KRE6, Beta-glucan synthesis-associated protein, Candida albicans

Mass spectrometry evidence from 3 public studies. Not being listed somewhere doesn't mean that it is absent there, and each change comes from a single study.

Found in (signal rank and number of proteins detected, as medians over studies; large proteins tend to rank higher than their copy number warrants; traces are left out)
- cultured cells  no. 1800 of 3600 (3 studies, 1000 to 2100)

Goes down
- Candida albicans SC5314 cells; Lee medium vs YNB minimal medium: 2.1-fold (n=4)
- Candida albicans SC5314 cells; Spider medium vs YNB minimal medium: 2.7-fold (n=4)